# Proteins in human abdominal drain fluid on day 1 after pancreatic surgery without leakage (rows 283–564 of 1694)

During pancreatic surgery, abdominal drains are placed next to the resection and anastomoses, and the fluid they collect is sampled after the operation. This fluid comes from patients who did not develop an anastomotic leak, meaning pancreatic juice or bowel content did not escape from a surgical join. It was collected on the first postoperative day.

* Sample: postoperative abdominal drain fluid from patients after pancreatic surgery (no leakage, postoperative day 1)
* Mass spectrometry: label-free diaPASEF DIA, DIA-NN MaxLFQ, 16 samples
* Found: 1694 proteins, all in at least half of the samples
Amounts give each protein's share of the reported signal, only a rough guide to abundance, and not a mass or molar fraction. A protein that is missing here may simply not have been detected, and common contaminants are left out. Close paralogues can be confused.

symbol,accession,protein_name,abundance (%),seen_in
IGKV1D-13/IGKV1-13,A0A0B4J2D9,Immunoglobulin kappa variable 1D-13,0.022,13/16
IGLV3-21,P80748,Immunoglobulin lambda variable 3-21,0.022,14/16
BTD,P43251,Biotinidase,0.022,16/16
MMP8,P22894,Neutrophil collagenase,0.022,16/16
BCHE,P06276,Cholinesterase,0.022,16/16
F13A1,P00488,Coagulation factor XIII A chain,0.022,16/16
ANXA5,P08758,Annexin A5,0.022,16/16
IGHV1-46,P01743,Immunoglobulin heavy variable 1-46,0.022,16/16
PARK7,Q99497,Parkinson disease protein 7,0.021,16/16
ITGB2,P05107,Integrin beta-2,0.021,16/16
IGHV3-43,A0A0B4J1X8,Immunoglobulin heavy variable 3-43,0.021,12/16
CFP,P27918,Properdin,0.021,16/16
RNASE3,P12724,Eosinophil cationic protein,0.021,16/16
APOM,O95445,Apolipoprotein M,0.02,16/16
F10,P00742,Coagulation factor X,0.02,16/16
THBS1,P07996,Thrombospondin-1,0.02,16/16
LTA4H,P09960,Leukotriene A-4 hydrolase,0.02,16/16
PRDX5,P30044,"Peroxiredoxin-5, mitochondrial",0.02,16/16
IGFBP2,P18065,Insulin-like growth factor-binding protein 2,0.02,16/16
ANXA2/ANXA2P2,P07355,Annexin A2,0.02,16/16
P4HB,P07237,Protein disulfide-isomerase,0.02,16/16
OGN,P20774,Mimecan,0.02,16/16
SHBG,P04278,Sex hormone-binding globulin,0.019,16/16
ALDOB,P05062,Fructose-bisphosphate aldolase B,0.019,16/16
LGALS3BP,Q08380,Galectin-3-binding protein,0.019,16/16
SOD1,P00441,Superoxide dismutase [Cu-Zn],0.019,16/16
IGLV3-10,A0A075B6K4,Immunoglobulin lambda variable 3-10,0.019,15/16
RAB7A,P51149,Ras-related protein Rab-7a,0.019,16/16
ALAD,P13716,Delta-aminolevulinic acid dehydratase,0.019,16/16
MINPP1,Q9UNW1,Multiple inositol polyphosphate phosphatase 1,0.018,16/16
CAPZB,P47756,F-actin-capping protein subunit beta,0.018,16/16
IGHV1-24,A0A0C4DH33,Immunoglobulin heavy variable 1-24,0.018,16/16
SOD3,P08294,Extracellular superoxide dismutase [Cu-Zn],0.018,16/16
CSF1R,P07333,Macrophage colony-stimulating factor 1 receptor,0.018,16/16
VIM,P08670,Vimentin,0.018,16/16
RHAG,Q02094,Ammonium transporter Rh type A,0.018,16/16
NME1/NME2,P15531,Nucleoside diphosphate kinase A,0.018,16/16
IGKV1-27,A0A075B6S5,Immunoglobulin kappa variable 1-27,0.018,16/16
COL6A3,P12111,Collagen alpha-3(VI) chain,0.018,16/16
HMGB2,P26583,High mobility group protein B2,0.018,16/16
H3C1/H3-3A/H3-4/…,P68431,Histone H3.1,0.017,8/16
HSPA8,P11142,Heat shock cognate 71 kDa protein,0.017,16/16
YWHAB,P31946,14-3-3 protein beta/alpha,0.017,16/16
YWHAG,P61981,14-3-3 protein gamma,0.017,16/16
TLN1,Q9Y490,Talin-1,0.017,16/16
Y-FGCZCont00344,Y-FGCZCont00344,P02676 SWISS-PROT:P02676 (Bos taurus) similar to Fibrinogen beta chain precursor,0.017,16/16
RAP1A/RAP1B,P62834,Ras-related protein Rap-1A,0.017,16/16
ITLN1,Q8WWA0,Intelectin-1,0.017,16/16
ARPC5,O15511,Actin-related protein 2/3 complex subunit 5,0.017,16/16
ARPC4,P59998,Actin-related protein 2/3 complex subunit 4,0.017,16/16
IGHV1-45,A0A0A0MS14,Immunoglobulin heavy variable 1-45,0.017,16/16
IGFBP3,P17936,Insulin-like growth factor-binding protein 3,0.017,16/16
CD44,P16070,CD44 antigen,0.017,16/16
S100A4,P26447,Protein S100-A4,0.017,16/16
HSPA1L/HSPA1A/HSPA1B,P34931,Heat shock 70 kDa protein 1-like,0.017,16/16
ITGAM,P11215,Integrin alpha-M,0.016,16/16
PIGR,P01833,Polymeric immunoglobulin receptor,0.016,16/16
PTX3,P26022,Pentraxin-related protein PTX3,0.016,16/16
EFEMP1,Q12805,EGF-containing fibulin-like extracellular matrix protein 1,0.016,16/16
ARPC2,O15144,Actin-related protein 2/3 complex subunit 2,0.016,16/16
IGHV3-23,P01764,Immunoglobulin heavy variable 3-23,0.016,16/16
GCA,P28676,Grancalcin,0.016,16/16
GDI2,P50395,Rab GDP dissociation inhibitor beta,0.016,16/16
SERPINE1,P05121,Plasminogen activator inhibitor 1,0.016,16/16
PCOLCE,Q15113,Procollagen C-endopeptidase enhancer 1,0.016,16/16
ACTN1,P12814,Alpha-actinin-1,0.016,16/16
ACTR3,P61158,Actin-related protein 3,0.015,16/16
PROCR,Q9UNN8,Endothelial protein C receptor,0.015,16/16
COL6A1,P12109,Collagen alpha-1(VI) chain,0.015,16/16
IGHV3-15,A0A0B4J1V0,Immunoglobulin heavy variable 3-15,0.015,16/16
UGP2,Q16851,UTP--glucose-1-phosphate uridylyltransferase,0.015,16/16
ARPC1B,O15143,Actin-related protein 2/3 complex subunit 1B,0.015,16/16
HSP90AA1,P07900,Heat shock protein HSP 90-alpha,0.015,16/16
BPGM,P07738,Bisphosphoglycerate mutase,0.015,16/16
NIF3L1,Q9GZT8,NIF3-like protein 1,0.015,14/16
PEBP1,P30086,Phosphatidylethanolamine-binding protein 1,0.015,16/16
PROC,P04070,Vitamin K-dependent protein C,0.015,16/16
PYGL,P06737,"Glycogen phosphorylase, liver form",0.015,16/16
ARF1/ARF3,P84077,ADP-ribosylation factor 1,0.015,16/16
RAC2,P15153,Ras-related C3 botulinum toxin substrate 2,0.015,16/16
PRDX1,Q06830,Peroxiredoxin-1,0.015,16/16
MBL2,P11226,Mannose-binding protein C,0.015,16/16
PGLYRP1,O75594,Peptidoglycan recognition protein 1,0.015,16/16
PSMB2,P49721,Proteasome subunit beta type-2,0.015,16/16
SPTA1,P02549,"Spectrin alpha chain, erythrocytic 1",0.015,16/16
ACTR2,P61160,Actin-related protein 2,0.015,16/16
TUBA1C/TUBA1A,Q9BQE3,Tubulin alpha-1C chain,0.015,16/16
PGAM1,P18669,Phosphoglycerate mutase 1,0.014,16/16
LYVE1,Q9Y5Y7,Lymphatic vessel endothelial hyaluronic acid receptor 1,0.014,16/16
ANXA4,P09525,Annexin A4,0.014,16/16
COL18A1,P39060,Collagen alpha-1(XVIII) chain,0.014,16/16
SERPINB10,P48595,Serpin B10,0.014,16/16
FCGR3B,O75015,Low affinity immunoglobulin gamma Fc region receptor III-B,0.014,14/16
PSME2,Q9UL46,Proteasome activator complex subunit 2,0.014,16/16
MAN1A1,P33908,"Mannosyl-oligosaccharide 1,2-alpha-mannosidase IA",0.014,16/16
ARPC3,O15145,Actin-related protein 2/3 complex subunit 3,0.014,16/16
IGHV3-72,A0A0B4J1Y9,Immunoglobulin heavy variable 3-72,0.014,16/16
VASN,Q6EMK4,Vasorin,0.014,16/16
APOC2,P02655,Apolipoprotein C-II,0.014,16/16
CBR1,P16152,Carbonyl reductase [NADPH] 1,0.013,16/16
APMAP,Q9HDC9,Adipocyte plasma membrane-associated protein,0.013,16/16
GNAI2,P04899,Guanine nucleotide-binding protein G(i) subunit alpha-2,0.013,16/16
PSME1,Q06323,Proteasome activator complex subunit 1,0.013,16/16
FABP1,P07148,"Fatty acid-binding protein, liver",0.013,16/16
TNXB,P22105,Tenascin-X,0.013,16/16
GOT1,P17174,"Aspartate aminotransferase, cytoplasmic",0.013,16/16
BLVRA,P53004,Biliverdin reductase A,0.013,16/16
HSPA5,P11021,Endoplasmic reticulum chaperone BiP,0.013,16/16
ARHGDIB,P52566,Rho GDP-dissociation inhibitor 2,0.012,16/16
EFHD2,Q96C19,EF-hand domain-containing protein D2,0.012,16/16
TAGLN2,P37802,Transgelin-2,0.012,16/16
H1-4/H1-2/H1-3,P10412,Histone H1.4,0.012,16/16
TFRC,P02786,Transferrin receptor protein 1,0.012,16/16
CAPG,P40121,Macrophage-capping protein,0.012,16/16
CAPN1,P07384,Calpain-1 catalytic subunit,0.012,16/16
COTL1,Q14019,Coactosin-like protein,0.012,16/16
HGFAC,Q04756,Hepatocyte growth factor activator serine protease,0.012,16/16
EEF1A2/EEF1A1,Q05639,Elongation factor 1-alpha 2,0.012,16/16
CEACAM8,P31997,Cell adhesion molecule CEACAM8,0.012,16/16
PF4/PF4V1,P02776,Platelet factor 4,0.012,15/16
GYG1,P46976,Glycogenin-1,0.012,16/16
IGKV1D-16,P01601,Immunoglobulin kappa variable 1D-16,0.012,15/16
H1-5,P16401,Histone H1.5,0.012,16/16
RNASE2,P10153,Non-secretory ribonuclease,0.012,16/16
SMG8,Q8ND04,Nonsense-mediated mRNA decay factor SMG8,0.012,14/16
SYNE1,Q8NF91,Nesprin-1,0.012,14/16
EEF2,P13639,Elongation factor 2,0.012,16/16
PSMA5,P28066,Proteasome subunit alpha type-5,0.011,16/16
CNDP1,Q96KN2,Beta-Ala-His dipeptidase,0.011,16/16
NCF1/NCF1B,P14598,Neutrophil cytosol factor 1,0.011,16/16
HSPB1,P04792,Heat shock protein beta-1,0.011,16/16
DDX39B/DDX39A,Q13838,Spliceosome RNA helicase DDX39B,0.011,14/16
IGLV5-45,A0A087WSX0,Immunoglobulin lambda variable 5-45,0.011,16/16
CAPZA1,P52907,F-actin-capping protein subunit alpha-1,0.011,16/16
PCYOX1,Q9UHG3,Prenylcysteine oxidase 1,0.011,16/16
COLEC11,Q9BWP8,Collectin-11,0.011,15/16
IGFBP6,P24592,Insulin-like growth factor-binding protein 6,0.011,16/16
PSMA1,P25786,Proteasome subunit alpha type-1,0.011,16/16
AHNAK,Q09666,Neuroblast differentiation-associated protein AHNAK,0.011,16/16
PYCARD,Q9ULZ3,Apoptosis-associated speck-like protein containing a CARD,0.011,16/16
ALOX5AP,P20292,Arachidonate 5-lipoxygenase-activating protein,0.011,12/16
VCP,P55072,Transitional endoplasmic reticulum ATPase,0.011,16/16
HSP90B1,P14625,Endoplasmin,0.011,16/16
LMNA,P02545,Prelamin-A/C,0.011,16/16
ANG,P03950,Angiogenin,0.011,16/16
ALDH1A1,P00352,Aldehyde dehydrogenase 1A1,0.011,16/16
OLFM4,Q6UX06,Olfactomedin-4,0.011,16/16
MACROH2A1,O75367,Core histone macro-H2A.1,0.011,16/16
CLTC,Q00610,Clathrin heavy chain 1,0.011,16/16
LAMP2,P13473,Lysosome-associated membrane glycoprotein 2,0.011,16/16
HSP90AB1,P08238,Heat shock protein HSP 90-beta,0.011,16/16
SNCA,P37840,Alpha-synuclein,0.011,15/16
MASP1,P48740,Mannan-binding lectin serine protease 1,0.01,16/16
TUBB1/TUBB/TUBB6/…,Q9H4B7,Tubulin beta-1 chain,0.01,16/16
ACTN4,O43707,Alpha-actinin-4,0.01,16/16
IGHV1OR15-1,A0A075B7D0,Immunoglobulin heavy variable 1/OR15-1 (non-functional),0.01,16/16
GSR,P00390,"Glutathione reductase, mitochondrial",0.01,16/16
FERMT3,Q86UX7,Fermitin family homolog 3,0.01,16/16
FCN2,Q15485,Ficolin-2,0.01,16/16
TXN,P10599,Thioredoxin,0.01,16/16
IGHV1-3,A0A0C4DH29,Immunoglobulin heavy variable 1-3,0.01,13/16
F11,P03951,Coagulation factor XI,0.01,16/16
IDH1,O75874,Isocitrate dehydrogenase [NADP] cytoplasmic,0.01,16/16
PPIB,P23284,Peptidyl-prolyl cis-trans isomerase B,0.01,16/16
DYSF,O75923,Dysferlin,0.01,15/16
IQGAP1,P46940,Ras GTPase-activating-like protein IQGAP1,0.01,16/16
FCGBP,Q9Y6R7,IgGFc-binding protein,0.01,16/16
COL1A2,P08123,Collagen alpha-2(I) chain,0.01,16/16
IL1RAP,Q9NPH3,Interleukin-1 receptor accessory protein,0.01,16/16
PHB2,Q99623,Prohibitin-2,0.01,8/16
SPARCL1,Q14515,SPARC-like protein 1,0.01,16/16
DBH,P09172,Dopamine beta-hydroxylase,0.0099,16/16
SOD2,P04179,"Superoxide dismutase [Mn], mitochondrial",0.0099,16/16
SELL,P14151,L-selectin,0.0098,16/16
PTPN6,P29350,Tyrosine-protein phosphatase non-receptor type 6,0.0098,16/16
IGFBP7,Q16270,Insulin-like growth factor-binding protein 7,0.0097,16/16
COL1A1,P02452,Collagen alpha-1(I) chain,0.0097,16/16
UBA1,P22314,Ubiquitin-like modifier-activating enzyme 1,0.0097,16/16
MIF,P14174,Macrophage migration inhibitory factor,0.0096,16/16
YWHAH,Q04917,14-3-3 protein eta,0.0096,16/16
TGM2,P21980,Protein-glutamine gamma-glutamyltransferase 2,0.0096,14/16
PDIA3,P30101,Protein disulfide-isomerase A3,0.0095,16/16
DDT/DDTL,P30046,D-dopachrome decarboxylase,0.0095,16/16
TUBB,P07437,Tubulin beta chain,0.0095,16/16
IGKV6-21/IGKV6D-21,A0A0C4DH24,Immunoglobulin kappa variable 6-21,0.0095,16/16
RAB11B/RAB11A,Q15907,Ras-related protein Rab-11B,0.0095,16/16
CHIT1,Q13231,Chitotriosidase-1,0.0095,13/16
FAH,P16930,Fumarylacetoacetase,0.0094,16/16
LGALS3,P17931,Galectin-3,0.0094,16/16
CSTB,P04080,Cystatin-B,0.0094,16/16
EPB41,P11171,Protein 4.1,0.0094,16/16
MASP2,O00187,Mannan-binding lectin serine protease 2,0.0093,16/16
IGKV1D-8,A0A087WSZ0,Immunoglobulin kappa variable 1D-8,0.0093,16/16
NAMPT,P43490,Nicotinamide phosphoribosyltransferase,0.0093,16/16
HK3,P52790,Hexokinase-3,0.0093,16/16
CANX,P27824,Calnexin,0.0093,16/16
EIF5A,P63241,Eukaryotic translation initiation factor 5A-1,0.0093,16/16
LCAT,P04180,Phosphatidylcholine-sterol acyltransferase,0.0092,16/16
CTSZ,Q9UBR2,Cathepsin Z,0.0092,16/16
GGH,Q92820,Gamma-glutamyl hydrolase,0.0092,16/16
IGKV2-40/IGKV2D-40,A0A087WW87,Immunoglobulin kappa variable 2-40,0.0092,16/16
LXN,Q9BS40,Latexin,0.0091,15/16
PEPD,P12955,Xaa-Pro dipeptidase,0.0091,16/16
PSMA6,P60900,Proteasome subunit alpha type-6,0.0091,16/16
CETP,P11597,Cholesteryl ester transfer protein,0.0091,16/16
MYL9/MYL12A/MYL12B,P24844,Myosin regulatory light polypeptide 9,0.0091,16/16
AHCY,P23526,Adenosylhomocysteinase,0.0091,16/16
FCGR3A,P08637,Low affinity immunoglobulin gamma Fc region receptor III-A,0.009,16/16
RAN,P62826,GTP-binding nuclear protein Ran,0.009,16/16
AOC3,Q16853,Amine oxidase [copper-containing] 3,0.0089,16/16
HLA-A,P04439,"HLA class I histocompatibility antigen, A alpha chain",0.0089,16/16
NME2,P22392,Nucleoside diphosphate kinase B,0.0088,16/16
CFHR5,Q9BXR6,Complement factor H-related protein 5,0.0088,16/16
THY1,P04216,Thy-1 membrane glycoprotein,0.0087,16/16
HPRT1,P00492,Hypoxanthine-guanine phosphoribosyltransferase,0.0087,16/16
CYRIB,Q9NUQ9,CYFIP-related Rac1 interactor B,0.0087,16/16
LMAN2,Q12907,Vesicular integral-membrane protein VIP36,0.0086,14/16
VASP,P50552,Vasodilator-stimulated phosphoprotein,0.0086,16/16
ABI3BP,Q7Z7G0,Target of Nesh-SH3,0.0086,16/16
UBE2L3,P68036,Ubiquitin-conjugating enzyme E2 L3,0.0086,15/16
APOF,Q13790,Apolipoprotein F,0.0086,16/16
CALR,P27797,Calreticulin,0.0086,16/16
CAVIN1,Q6NZI2,Caveolae-associated protein 1,0.0086,16/16
PGM1,P36871,Phosphoglucomutase-1,0.0085,16/16
IL1RL1,Q01638,Interleukin-1 receptor-like 1,0.0085,16/16
CFHR4/CFHR3,Q92496,Complement factor H-related protein 4,0.0085,16/16
NCF4,Q15080,Neutrophil cytosol factor 4,0.0084,16/16
S100P,P25815,Protein S100-P,0.0084,16/16
APRT,P07741,Adenine phosphoribosyltransferase,0.0084,16/16
FSTL1,Q12841,Follistatin-related protein 1,0.0084,16/16
PADI4,Q9UM07,Protein-arginine deiminase type-4,0.0084,16/16
ACTN2,P35609,Alpha-actinin-2,0.0083,15/16
DYNLL1/DYNLL2,P63167,"Dynein light chain 1, cytoplasmic",0.0083,11/16
VAT1,Q99536,Synaptic vesicle membrane protein VAT-1 homolog,0.0082,16/16
PROZ,P22891,Vitamin K-dependent protein Z,0.0082,16/16
GCLC,P48506,Glutamate--cysteine ligase catalytic subunit,0.0082,15/16
GPD1,P21695,"Glycerol-3-phosphate dehydrogenase [NAD(+)], cytoplasmic",0.0082,16/16
PI16,Q6UXB8,Peptidase inhibitor 16,0.0081,16/16
F5,P12259,Coagulation factor V,0.008,16/16
PSMA4,P25789,Proteasome subunit alpha type-4,0.008,16/16
HNRNPA1,P09651,Heterogeneous nuclear ribonucleoprotein A1,0.008,16/16
GNPTG,Q9UJJ9,N-acetylglucosamine-1-phosphotransferase subunit gamma,0.008,16/16
APOBR,Q0VD83,Apolipoprotein B receptor,0.008,15/16
CNN2,Q99439,Calponin-2,0.008,16/16
UBE2N/UBE2NL,P61088,Ubiquitin-conjugating enzyme E2 N,0.008,16/16
FCN1,O00602,Ficolin-1,0.0079,16/16
HSPG2,P98160,Basement membrane-specific heparan sulfate proteoglycan core protein,0.0079,16/16
PZP,P20742,Pregnancy zone protein,0.0079,12/16
OAF,Q86UD1,Out at first protein homolog,0.0079,16/16
IGLV3-27,P01718,Immunoglobulin lambda variable 3-27,0.0079,16/16
ACTG2/ACTA2,P63267,"Actin, gamma-enteric smooth muscle",0.0079,16/16
ANPEP,P15144,Aminopeptidase N,0.0079,16/16
IGFBP4,P22692,Insulin-like growth factor-binding protein 4,0.0079,15/16
VAV1,P15498,Proto-oncogene vav,0.0079,15/16
CTSD,P07339,Cathepsin D,0.0078,16/16
THBS4,P35443,Thrombospondin-4,0.0078,16/16
NCL,P19338,Nucleolin,0.0077,16/16
RNH1,P13489,Ribonuclease inhibitor,0.0077,16/16
IGLC7,A0M8Q6,Immunoglobulin lambda constant 7,0.0077,15/16
PSMA7,O14818,Proteasome subunit alpha type-7,0.0076,16/16
IGHV3-64,A0A075B6Q5,Immunoglobulin heavy variable 3-64,0.0076,15/16
MYL12A/MYL12B,P19105,Myosin regulatory light chain 12A,0.0076,16/16
FTL,P02792,Ferritin light chain,0.0076,16/16
IGLV3-1,P01715,Immunoglobulin lambda variable 3-1,0.0075,16/16
APEH,P13798,Acylamino-acid-releasing enzyme,0.0074,15/16
GLO1,Q04760,Lactoylglutathione lyase,0.0074,16/16
RNASE1,P07998,Ribonuclease pancreatic,0.0073,16/16
MDH2,P40926,"Malate dehydrogenase, mitochondrial",0.0073,16/16
MMP2,P08253,72 kDa type IV collagenase,0.0073,16/16
RHOA/RHOC,P61586,Transforming protein RhoA,0.0072,16/16
CPNE3,O75131,Copine-3,0.0072,16/16
IGKV2-30/IGKV2D-30,P06310,Immunoglobulin kappa variable 2-30,0.0072,15/16
ENO3,P13929,Beta-enolase,0.0071,16/16
FHL1,Q13642,Four and a half LIM domains protein 1,0.0071,15/16
YWHAE,P62258,14-3-3 protein epsilon,0.0071,16/16
PRSS1,P07477,Serine protease 1,0.0071,10/16
LAMC1,P11047,Laminin subunit gamma-1,0.007,16/16
RETN,Q9HD89,Resistin,0.007,16/16
AK1,P00568,Adenylate kinase isoenzyme 1,0.007,15/16
XRCC5,P13010,X-ray repair cross-complementing protein 5,0.0069,16/16
PEBP4,Q96S96,Phosphatidylethanolamine-binding protein 4,0.0069,16/16
RNASE4,P34096,Ribonuclease 4,0.0069,16/16